== Salmo salar f10a1 Hsc70-interacting protein isoform X1 ==

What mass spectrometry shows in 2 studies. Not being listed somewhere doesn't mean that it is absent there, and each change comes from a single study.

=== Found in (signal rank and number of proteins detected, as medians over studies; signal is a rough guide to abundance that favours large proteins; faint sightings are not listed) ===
• pituitary gland; rank 140 of 9400 (1 study)
• telencephalon; rank 160 of 9700 (1 study)
• optic tectum; rank 180 of 9400 (1 study)
• cerebellum; rank 190 of 9300 (1 study)
• medulla oblongata; rank 200 of 9100 (1 study)
• skin mucus; rank 570 of 860 (1 study)